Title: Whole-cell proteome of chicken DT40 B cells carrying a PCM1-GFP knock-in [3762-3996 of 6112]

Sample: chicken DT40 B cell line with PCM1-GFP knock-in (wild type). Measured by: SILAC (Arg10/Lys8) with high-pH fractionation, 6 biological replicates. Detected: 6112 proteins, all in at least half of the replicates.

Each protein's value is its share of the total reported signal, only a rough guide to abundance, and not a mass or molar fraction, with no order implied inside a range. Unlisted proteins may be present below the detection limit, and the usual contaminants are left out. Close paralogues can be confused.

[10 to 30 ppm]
• A0A1D5PAS9 Uncharacterized protein
• A0A1D5PHK8 TBC1 domain family member 4
• A0A1L1RS36 Uncharacterized protein
• ABCD3 Uncharacterized protein
• ADI1 Acireductone dioxygenase
• BANP Uncharacterized protein
• BLOC1S5 Biogenesis of lysosome-related organelles complex 1 subunit 5
• BORCS7 Uncharacterized protein
• BRD8 Uncharacterized protein
• C1H21ORF59 C21orf59 homolog
• CDCA8 Borealin
• COQ4 Ubiquinone biosynthesis protein COQ4 homolog, mitochondrial
• CXCR4 Isoform of A0A1L1RJW9, Chemokine receptor CXCR4
• DNAJC16 DnaJ homolog subfamily C member 16
• E1BRP2 Uncharacterized protein
• E1BRT8 Isoform of A0A1D5PA99, Uncharacterized protein
• EFCAB14 Uncharacterized protein
• EP300 Uncharacterized protein
• F1NYY2 Uncharacterized protein
• F1P174 Uncharacterized protein
• F1P5H3 Uncharacterized protein
• HEXA Isoform of A0A1D5PR35, Beta-hexosaminidase
• HIRA Protein HIRA
• HSBP1 Uncharacterized protein
• KHDC4 KH homology domain-containing protein 4
• LOC100859849 Uncharacterized protein
• LOC422308 Uncharacterized protein
• LRRC8A Uncharacterized protein
• MAD2L1 Isoform of E1BUL1, Uncharacterized protein
• MED10 Uncharacterized protein
• MFGE8 Uncharacterized protein
• MLYCD Uncharacterized protein
• MMAA Uncharacterized protein
• MOB4 MOB-like protein phocein
• MRPL35 Uncharacterized protein
• MTRR Uncharacterized protein
• NAF1 Uncharacterized protein
• NATD1 Protein NATD1
• NCOA3 Uncharacterized protein
• NDUFAF5 Uncharacterized protein
• PRXL2A Peroxiredoxin-like 2A
• PUM2 Uncharacterized protein
• RAF1 RAF proto-oncogene serine/threonine-protein kinase
• RASA1 Uncharacterized protein
• RGS14 Isoform of A0A1D5PPP1, Uncharacterized protein
• SETD6 N-lysine methyltransferase SETD6
• SLC25A15 Uncharacterized protein
• STRBP Spermatid perinuclear RNA-binding protein
• TGFB1 Transforming growth factor beta-1 proprotein
• TGS1 Uncharacterized protein
• TRAPPC13 Isoform of F1NA83, Uncharacterized protein
• TRIAP1 Uncharacterized protein
• VCPIP1 Uncharacterized protein
• ZCCHC11 Uncharacterized protein
• ZFX Uncharacterized protein
• ZZZ3 Uncharacterized protein

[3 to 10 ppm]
• A0A1D5NWI9 Uncharacterized protein
• A0A1D5NX61 Isoform of A0A1D5PT17, Uncharacterized protein
• A0A1D5P098 Isoform of A0A1D5P7H6, Uncharacterized protein
• A0A1D5P2F6 Serine/threonine-protein phosphatase
• A0A1D5P4Y1 Uncharacterized protein
• A0A1D5PEE5 Uncharacterized protein
• A0A1D5PH75 Uncharacterized protein
• A0A1D5PJI6 Uncharacterized protein
• A0A1D5PJY5 Uncharacterized protein
• A0A1D5PM75 Uncharacterized protein
• A0A1D5PWD7 Uncharacterized protein
• A0A1L1RJR6 Uncharacterized protein
• A0A1L1RMF3 Isoform of R4GMK6, Uncharacterized protein
• A0A1L1RQ33 Uncharacterized protein
• ABHD12 Lysophosphatidylserine lipase ABHD12
• ADD1 Isoform of F1ND55, Uncharacterized protein
• AGL Isoform of A0A1D5PF87, Uncharacterized protein
• ANKRD27 Isoform of R4GL41, Uncharacterized protein
• AP1AR Uncharacterized protein
• APBA3 Isoform of A0A1D5NUQ0, Uncharacterized protein
• ARB2A Cotranscriptional regulator ARB2A homolog
• ARL6IP4 ADP-ribosylation factor-like protein 6-interacting protein 4
• ARSA Uncharacterized protein
• ATP5B Isoform of Q5ZLC5, ATP synthase subunit beta
• ATRN Uncharacterized protein
• AUH Uncharacterized protein
• BABAM1 Uncharacterized protein
• BABAM2 BRISC and BRCA1-A complex member 2
• BAG4 Uncharacterized protein
• BAP1 Ubiquitin carboxyl-terminal hydrolase BAP1
• BCL2L1 Bcl-2-like protein 1
• BDP1L Uncharacterized protein
• BLOC1S4 Uncharacterized protein
• BROX BRO1 domain-containing protein BROX
• C2H8ORF76 Uncharacterized protein
• CABIN1 Isoform of E1BUF4, Uncharacterized protein
• CBLL1 E3 ubiquitin-protein ligase Hakai
• CCDC174 Coiled-coil domain-containing protein 174
• CCNB3 G2/mitotic-specific cyclin-B3
• CDC42BPB Isoform of E1BU01, Uncharacterized protein
• CDK5RAP1 Uncharacterized protein
• CENPT Centromere protein T
• CEP57 Uncharacterized protein
• CEP63 Centrosomal protein of 63 kDa
• CEP85 Uncharacterized protein
• CETN1 Uncharacterized protein
• CHD1 Chromodomain-helicase-DNA-binding protein 1
• CHD5 Isoform of A0A1D5PXG3, Uncharacterized protein
• CKM Creatine kinase M-type
• CLDND1 Uncharacterized protein
• COG8 Uncharacterized protein
• COMMD9 Uncharacterized protein
• CSNK1E Casein kinase I isoform epsilon
• CTSB Cathepsin B
• CUEDC2 Isoform of A0A1D5P910, Uncharacterized protein
• DDA1 DET1- and DDB1-associated protein 1
• DENND5B DENN domain containing 5B
• DEPDC5 Isoform of E1C8B7, Uncharacterized protein
• DICER1 Endoribonuclease Dicer
• DNAJB4 Uncharacterized protein
• DPP9 Uncharacterized protein
• DYNC2LI1 Uncharacterized protein
• E1BZY5 Uncharacterized protein
• E1C1F8 Uncharacterized protein
• E1C266 Uncharacterized protein
• E1C456 Mannosyltransferase
• E1C6D4 DNA-directed RNA polymerase subunit
• E1C7I2 Uncharacterized protein
• EIF4EBP1 Uncharacterized protein
• ERC1 Uncharacterized protein
• ERCC6 Uncharacterized protein
• EXOC6 Isoform of A0A1D5PR36, Uncharacterized protein
• F1NEN8 Uncharacterized protein
• F1NHB9 Uncharacterized protein
• FAHD1 Uncharacterized protein
• FDX1 Adrenodoxin, mitochondrial
• FLVCR1 Uncharacterized protein
• FN3KRP Uncharacterized protein
• FUT8 Isoform of A0A1D5PAI8, Uncharacterized protein
• GLMP Uncharacterized protein
• GPT2 Uncharacterized protein
• GRPEL2 Uncharacterized protein
• hdac9 Histone deacetylase 9
• IFT52 Isoform of A0A1D5PJB0, Uncharacterized protein
• IFT81 Uncharacterized protein
• IGF2R Isoform of A0A1D5P7X1, Uncharacterized protein
• IPO4 Isoform of A0A1D5P9D4, Uncharacterized protein
• IRAK4 Uncharacterized protein
• KANSL2 Uncharacterized protein
• KATNB1 Katanin p80 WD40 repeat-containing subunit B1
• KCTD10 Uncharacterized protein
• KDM2A [histone H3]-dimethyl-L-lysine(36) demethylase
• KDM5B Lysine-specific demethylase 5B
• LACTB Uncharacterized protein
• LOC107049267 Uncharacterized protein
• LOC417414 Uncharacterized protein
• LOC424155 Uncharacterized protein
• LONP2 Lon protease homolog 2, peroxisomal
• LRRC20 Isoform of A0A1D5P009, Uncharacterized protein
• LRRK2 Isoform of A0A1D5PI42, Uncharacterized protein
• MAL2 Uncharacterized protein
• MBIP Uncharacterized protein
• MCEE Isoform of E1BSK7, Uncharacterized protein
• MED12 Uncharacterized protein
• MED21 Isoform of A0A1L1S042, Uncharacterized protein
• MIB1 Uncharacterized protein
• MKLN1 Uncharacterized protein
• MLX Transcription factor max-like protein X
• MPC2 Mitochondrial pyruvate carrier
• MTMR1 Isoform of A0A1D5P2Z0, Uncharacterized protein
• MYBL2 Myb-related protein B
• MYO5A Unconventional myosin-Va
• MZT2B Uncharacterized protein
• NCDN Neurochondrin
• NCF1 Uncharacterized protein
• NCF2 Uncharacterized protein
• NCKAP1 Uncharacterized protein
• NCKIPSD Uncharacterized protein
• NCOA2 Uncharacterized protein
• NEK1 Isoform of A0A1D5PTH3, Uncharacterized protein
• NIPSNAP1 Uncharacterized protein
• NKTR Isoform of A0A1D5PC82, Uncharacterized protein
• NME7 Isoform of E1C3P8, Uncharacterized protein
• NOL12 Uncharacterized protein
• NR2C2 Isoform of F1P0B9, Uncharacterized protein
• NRDE2 Uncharacterized protein
• NSA2 Isoform of Q5ZMH9, Uncharacterized protein
• NSD1 Histone-lysine N-methyltransferase
• NTMT1 Uncharacterized protein
• NUDT15 Uncharacterized protein
• NUFIP1 Uncharacterized protein
• NUMB Isoform of A0A1D5NU12, Uncharacterized protein
• P4HA2 Prolyl 4-hydroxylase subunit alpha-2
• PBLD Isoform of E1C460, Uncharacterized protein
• PCMT1L Isoform of A0A1D5PIN1, Protein-L-isoaspartate O-methyltransferase
• PMS2 Mismatch repair endonuclease PMS2
• PNISR Uncharacterized protein
• POLG2 Uncharacterized protein
• POLR3H Uncharacterized protein
• PTPN14 Tyrosine-protein phosphatase non-receptor type
• R4GGA9 Uncharacterized protein
• R4GGW9 Uncharacterized protein
• R4GIB7 Uncharacterized protein
• RCJMB04_12m8 Ashwin
• RCJMB04_19n18 Uncharacterized protein KIAA1143 homolog
• RNLS Isoform of A0A1D5PKR5, Uncharacterized protein
• RPF1 Isoform of F1NRK2, Uncharacterized protein
• RRN3 Uncharacterized protein
• SENP1 Isoform of A0A1D5PIW4, Uncharacterized protein
• SLC26A5 Prestin
• SLC6A6 Isoform of A0A1L1RU72, Transporter
• SMAP1 Uncharacterized protein
• SSBP3 Single-stranded DNA-binding protein 3
• SUOX Sulfite oxidase
• TATDN1 Isoform of A0A1L1RQU1, Uncharacterized protein
• TBC1D1 Uncharacterized protein
• TBC1D13 Isoform of E1BXI8, Uncharacterized protein
• TCIRG1 V-type proton ATPase subunit a
• TFB1M rRNA adenine N(6)-methyltransferase
• TICAM1 Uncharacterized protein
• TIGAR Isoform of A0A1D5P555, Uncharacterized protein
• TMEM131 Isoform of A0A1D5P2F5, Uncharacterized protein
• TMEM65 Uncharacterized protein
• TPT1 Translationally-controlled tumor protein homolog
• TRAF6 Uncharacterized protein
• TRAPPC4 Uncharacterized protein
• TTC3 Uncharacterized protein
• TUBGCP4 Gamma-tubulin complex component
• TUBGCP6 Isoform of A0A1D5PLD8, Uncharacterized protein
• UBE2G2 Uncharacterized protein
• VAMP4 Isoform of A0A1D5PIG8, Uncharacterized protein
• VPS37C Isoform of A0A1D5PEU0, Uncharacterized protein
• WEE1 Wee1-like protein kinase
• WWOX WW domain-containing oxidoreductase
• XPA DNA repair protein complementing XP-A cells homolog
• ZCCHC6 Isoform of F1NJM6, Uncharacterized protein
• ZDHHC5 Isoform of A0A1D5PI62, Palmitoyltransferase
• ZMAT2 Uncharacterized protein
• ZYG11A Zyg-11 family member A, cell cycle regulator